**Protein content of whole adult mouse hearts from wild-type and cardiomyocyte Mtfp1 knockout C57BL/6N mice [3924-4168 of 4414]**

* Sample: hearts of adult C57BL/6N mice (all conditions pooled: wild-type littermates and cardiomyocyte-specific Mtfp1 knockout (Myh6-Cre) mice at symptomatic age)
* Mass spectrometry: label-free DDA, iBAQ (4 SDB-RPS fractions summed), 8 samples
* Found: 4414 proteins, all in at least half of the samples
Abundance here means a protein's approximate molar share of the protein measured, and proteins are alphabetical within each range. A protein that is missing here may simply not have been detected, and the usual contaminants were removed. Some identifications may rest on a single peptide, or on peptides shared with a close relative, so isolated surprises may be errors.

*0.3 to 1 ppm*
* Abi3 – ABI gene family member 3
* Arfgef1 – Brefeldin A-inhibited guanine nucleotide-exchange protein 1
* Arhgef12 – Rho guanine nucleotide exchange factor 12
* Arhgef19 – Rho guanine nucleotide exchange factor 19
* Ash2l – Set1/Ash2 histone methyltransferase complex subunit ASH2
* Bin1 – Myc box-dependent-interacting protein 1
* Birc6 – Dual E2 ubiquitin-conjugating enzyme/E3 ubiquitin-protein ligase BIRC6
* Calcoco1 – Calcium-binding and coiled-coil domain-containing protein 1
* Capn7 – Calpain-7
* Casp6 – Caspase-6
* Cnot2 – CCR4-NOT transcription complex subunit 2
* Cpb2 – Carboxypeptidase B2
* Ctnnal1 – Alpha-catulin
* Ddx39a – ATP-dependent RNA helicase DDX39A
* Dgkz – Diacylglycerol kinase zeta
* Dhx29 – ATP-dependent RNA helicase DHX29
* Dhx30 – ATP-dependent RNA helicase DHX30
* Dis3l2 – DIS3-like exonuclease 2
* Dtnbp1 – Dysbindin
* Dym – Dymeclin
* Ermp1 – Endoplasmic reticulum metallopeptidase 1
* Fam20b – Glycosaminoglycan xylosylkinase
* Fbxo21 – F-box only protein 21
* Fhip1b – FHF complex subunit HOOK-interacting protein 1B
* Gbf1 – Golgi-specific brefeldin A-resistance guanine nucleotide exchange factor 1
* Gcc2 – GRIP and coiled-coil domain-containing protein 2
* Gigyf2 – GRB10-interacting GYF protein 2
* Gsdmd – Gasdermin-D
* Ifit3 – Interferon-induced protein with tetratricopeptide repeats 3
* Inpp4a – Inositol polyphosphate-4-phosphatase type I A
* Itga2b – Integrin alpha-IIb
* Jam3 – Junctional adhesion molecule C
* Kif13a – Kinesin-like protein KIF13A
* Larp4 – La-related protein 4
* Lcat – Phosphatidylcholine-sterol acyltransferase
* Lrp1 – Prolow-density lipoprotein receptor-related protein 1
* Lypd8l – EP1
* Map3k4 – Mitogen-activated protein kinase kinase kinase 4
* Mocs3 – Adenylyltransferase and sulfurtransferase MOCS3
* Mpp7 – MAGUK p55 subfamily member 7
* Myef2 – Myelin expression factor 2
* Nde1/Ndel1 – Nuclear distribution protein nudE homolog 1
* Neb – Nebulin
* Nfib – Nuclear factor 1 B-type
* Nfkb2 – Nuclear factor NF-kappa-B p100 subunit
* Nfkbib – NF-kappa-B inhibitor beta
* Ngly1 – Peptide-N(4)-(N-acetyl-beta-glucosaminyl)asparagine amidase
* Nhlrc1 – E3 ubiquitin-protein ligase NHLRC1
* Nudcd1 – NudC domain-containing protein 1
* Nufip2 – FMR1-interacting protein NUFIP2
* Nup153 – Nuclear pore complex protein Nup153
* Nup205 – Nucleoporin 205
* Nup98 – Nuclear pore complex protein Nup98-Nup96
* Parp4 – Protein mono-ADP-ribosyltransferase PARP4
* Pbdc1 – Protein PBDC1
* Pde3a/Pde3b – cGMP-inhibited 3',5'-cyclic phosphodiesterase 3A
* Ppfibp1 – Liprin-beta-1
* Proc – Vitamin K-dependent protein C
* Ptgfrn – Prostaglandin F2 receptor negative regulator
* Ptpn6 – Tyrosine-protein phosphatase non-receptor type 6
* Pxmp4 – Peroxisomal membrane protein 4
* Qtrt1 – Queuine tRNA-ribosyltransferase catalytic subunit 1
* Rbms1 – RNA-binding motif, single-stranded-interacting protein 1
* Retsat – All-trans-retinol 13,14-reductase
* Scrib – Protein scribble homolog
* Sec16a – Protein transport protein Sec16A
* Skic3 – Superkiller complex protein 3
* Slc9a1 – Sodium/hydrogen exchanger 1
* Smtnl2 – Smoothelin-like protein 2
* Sparcl1 – SPARC-like protein 1
* Tbcel – Tubulin-specific chaperone cofactor E-like protein
* Tcof1 – Treacle protein
* Tcp11l2 – T-complex protein 11-like protein 2
* Tmem63b – Mechanosensitive cation channel TMEM63B
* Top3b – DNA topoisomerase 3-beta-1
* Trappc13 – Trafficking protein particle complex subunit 13
* Trim3 – Tripartite motif-containing protein 3
* Tsc2 – Tuberin
* Tspan14 – Tetraspanin-14
* Unc119b – Protein unc-119 homolog B
* Vma22 – Vacuolar ATPase assembly protein VMA22
* Vps16 – Vacuolar protein sorting-associated protein 16 homolog
* Vps33a – Vacuolar protein sorting-associated protein 33A
* Ypel5 – Protein yippee-like 5
* Zer1 – Protein zer-1 homolog
* Zfyve19 – Abscission/NoCut checkpoint regulator

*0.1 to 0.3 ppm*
* Abca9 – ATP-binding cassette sub-family A member 9
* Abcb6 – ATP-binding cassette sub-family B member 6
* Abcc4 – ATP-binding cassette sub-family C member 4
* Abhd5 – 1-acylglycerol-3-phosphate O-acyltransferase ABHD5
* Abtb2 – Ankyrin repeat and BTB/POZ domain-containing protein 2
* Agrn – Agrin
* Ahcyl2 – Putative adenosylhomocysteinase 3
* Ahsa2 – Activator of 90 kDa heat shock protein ATPase homolog 2
* Akr1c21/Akr1c18/Akr1c6 – Aldo-keto reductase family 1 member C21
* Alg5 – Dolichyl-phosphate beta-glucosyltransferase
* Alpk2 – Alpha-protein kinase 2
* App – Amyloid-beta precursor protein
* Arhgap12 – Rho GTPase-activating protein 12
* Arhgap35 – Rho GTPase-activating protein 35
* Arhgef6 – Rho guanine nucleotide exchange factor 6
* Asap2 – Arf-GAP with SH3 domain, ANK repeat and PH domain-containing protein 2
* Atp2b3 – Calcium-transporting ATPase
* Camlg – Guided entry of tail-anchored proteins factor CAMLG
* Ccn2 – CCN family member 2
* Cdc42ep4 – Cdc42 effector protein 4
* CEFIP – Cardiac-enriched FHL2-interacting protein
* Ckmt1 – Creatine kinase U-type, mitochondrial
* Cnot11 – CCR4-NOT transcription complex subunit 11
* Cog1 – Conserved oligomeric Golgi complex subunit 1
* Cog7 – Conserved oligomeric Golgi complex subunit 7
* Ddx19b – RNA helicase
* Ddx42 – ATP-dependent RNA helicase DDX42
* Dhps – Deoxyhypusine synthase
* Dis3 – Exosome complex exonuclease RRP44
* Dnajc1 – DnaJ homolog subfamily C member 1
* Dnajc10 – DnaJ homolog subfamily C member 10
* Dock9 – Dedicator of cytokinesis protein 9
* Dtx3l – E3 ubiquitin-protein ligase DTX3L
* Dus3l – tRNA-dihydrouridine(47) synthase [NAD(P)(+)]-like
* Dyrk1b/Dyrk1a – Dual specificity tyrosine-phosphorylation-regulated kinase 1B
* Eif2d – Eukaryotic translation initiation factor 2D
* Erlin1 – Erlin-1
* Fam120c – Constitutive coactivator of PPAR-gamma-like protein 2
* Fastkd5 – FAST kinase domain-containing protein 5, mitochondrial
* Fbl – rRNA 2'-O-methyltransferase fibrillarin
* Fcsk – L-fucose kinase
* Fip1l1 – Pre-mRNA 3'-end-processing factor FIP1
* Fmnl2 – Formin-like protein 2
* Gfpt2 – Glutamine--fructose-6-phosphate aminotransferase [isomerizing] 2
* Gga2 – ADP-ribosylation factor-binding protein GGA2
* Ggps1 – Geranylgeranyl pyrophosphate synthase
* Gp5 – Platelet glycoprotein V
* Gramd4 – GRAM domain-containing protein 4
* Hacl1 – 2-hydroxyacyl-CoA lyase 1
* Hectd3 – E3 ubiquitin-protein ligase HECTD3
* Herpud2 – Homocysteine-responsive endoplasmic reticulum-resident ubiquitin-like domain member 2 protein
* Hfe – Hereditary hemochromatosis protein homolog
* Idi1 – Isopentenyl-diphosphate Delta-isomerase 1
* Irf2bp2 – Interferon regulatory factor 2-binding protein 2
* Itpkb – Kinase
* Itsn2 – Intersectin-2
* Jak1 – Tyrosine-protein kinase JAK1
* Jmjd7 – Bifunctional peptidase and (3S)-lysyl hydroxylase Jmjd7
* Klhdc4 – Kelch domain-containing protein 4
* Lima1 – LIM domain and actin-binding protein 1
* Lipa – Lysosomal acid lipase/cholesteryl ester hydrolase
* Lrrc14b – Leucine-rich repeat-containing protein 14B
* Lrrfip2 – Leucine-rich repeat flightless-interacting protein 2
* Man2b1 – Lysosomal alpha-mannosidase
* Map3k5 – Mitogen-activated protein kinase kinase kinase 5
* Map4k5 – Mitogen-activated protein kinase kinase kinase kinase 5
* Mapkapk3 – MAP kinase-activated protein kinase 3
* Me2 – NAD-dependent malic enzyme, mitochondrial
* Mia2 – MIA SH3 domain ER export factor 2
* Micall1 – MICAL-like protein 1
* Micu2 – Calcium uptake protein 2, mitochondrial
* Mvb12b – Multivesicular body subunit 12B
* Myh10 – Myosin-10
* Myof – Myoferlin
* Nbas – Neuroblastoma amplified sequence
* Nbeal1 – Neurobeachin like 1
* Ndnf – Protein NDNF
* Nedd4l – E3 ubiquitin-protein ligase NEDD4-like
* Nemp1 – Nuclear envelope integral membrane protein 1
* Nfkb1 – Nuclear factor NF-kappa-B p105 subunit
* Nid2 – Nidogen-2
* Nos3 – Nitric oxide synthase 3
* Nr3c1 – Glucocorticoid receptor
* Ntn1 – Netrin-1
* Nucb2 – Nucleobindin-2
* Nup214 – Nuclear pore complex protein Nup214
* Pabpn1/Pabpn1l – Polyadenylate-binding protein 2
* Parp12 – Protein mono-ADP-ribosyltransferase PARP12
* Pcolce – Procollagen C-endopeptidase enhancer 1
* Pex12 – Peroxisome assembly protein 12
* Pfas – Phosphoribosylformylglycinamidine synthase
* Pgap1 – GPI inositol-deacylase
* Pgm2l1 – Glucose 1,6-bisphosphate synthase
* Ppp4r3a – Serine/threonine-protein phosphatase 4 regulatory subunit 3A
* Prps2 – Ribose-phosphate pyrophosphokinase 2
* Prrc2a – Protein PRRC2A
* Prrc2c – Protein PRRC2C
* Ptgs1 – Prostaglandin G/H synthase 1
* Ptpn12 – Tyrosine-protein phosphatase non-receptor type 12
* Ptpn2 – Tyrosine-protein phosphatase non-receptor type 2
* Raver1 – Ribonucleoprotein PTB-binding 1
* Rbm26 – RNA-binding protein 26
* Ric8a/Ric8b – Chaperone Ric-8A
* Rrm1 – Ribonucleoside-diphosphate reductase large subunit
* Rufy3 – Protein RUFY3
* Sap18 – Histone deacetylase complex subunit SAP18
* Sbf1 – Myotubularin-related protein 5
* Scyl2 – SCY1-like protein 2
* Sel1l – Protein sel-1 homolog 1
* Sgce – Epsilon-sarcoglycan
* Sh3gl1 – Endophilin-A2
* Shank3 – SH3 and multiple ankyrin repeat domains protein 3
* Shc1 – SHC-transforming protein 1
* Sipa1l1 – Signal-induced proliferation-associated 1-like protein 1
* Skic2 – Superkiller complex protein 2
* Slc12a2 – Solute carrier family 12 member 2
* Slc1a5 – Neutral amino acid transporter B(0)
* Smarcd3 – SWI/SNF-related matrix-associated actin-dependent regulator of chromatin subfamily D member 3
* Smc3 – Structural maintenance of chromosomes protein 3
* Smu1 – WD40 repeat-containing protein SMU1
* Snrk – SNF-related serine/threonine-protein kinase
* Snrnp200 – U5 small nuclear ribonucleoprotein 200 kDa helicase
* Sntb1 – Beta-1-syntrophin
* Sphk2 – Sphingosine kinase 2
* Sptb – Spectrin beta chain, erythrocytic
* Srgap2 – SLIT-ROBO Rho GTPase-activating protein 2
* Srrm1 – Serine/arginine repetitive matrix protein 1
* Stambp – STAM-binding protein
* Stau1 – Double-stranded RNA-binding protein Staufen homolog 1
* Stau2 – Double-stranded RNA-binding protein Staufen homolog 2
* Stim1 – Stromal interaction molecule 1
* Stk10 – Serine/threonine-protein kinase 10
* Sulf2 – Extracellular sulfatase Sulf-2
* Supt5h – Transcription elongation factor SPT5
* Synj1 – Synaptojanin-1
* Tango6 – Transport and Golgi organization protein 6 homolog
* Tcea3 – Transcription elongation factor A protein 3
* Tcf25 – Ribosome quality control complex subunit TCF25
* Tecpr1 – Tectonin beta-propeller repeat-containing protein 1
* Triobp – TRIO and F-actin-binding protein
* Trip11 – Thyroid hormone receptor interactor 11
* Tubg1/Tubg2 – Tubulin gamma-1 chain
* Ubr7 – Putative E3 ubiquitin-protein ligase UBR7
* Uckl1 – Uridine-cytidine kinase-like 1
* Uevld – Ubiquitin-conjugating enzyme E2 variant 3
* Ulk1 – Serine/threonine-protein kinase ULK1
* Usp25 – Ubiquitin carboxyl-terminal hydrolase 25
* Vcpip1 – Deubiquitinating protein VCPIP1
* Vps11 – Vacuolar protein sorting-associated protein 11 homolog
* Vps41 – Vacuolar protein sorting-associated protein 41 homolog
* Vps52 – Vacuolar protein sorting-associated protein 52 homolog
* Washc5 – WASH complex subunit 5
* Wdr7 – WD repeat-containing protein 7
* Wdr81 – WD repeat-containing protein 81
* Wipf3 – WAS/WASL-interacting protein family member 3
* Xaf1 – XIAP-associated factor 1
* Xrcc6 – X-ray repair cross-complementing protein 6
* Xrn2 – 5'-3' exoribonuclease 2
* Znf207 – BUB3-interacting and GLEBS motif-containing protein ZNF207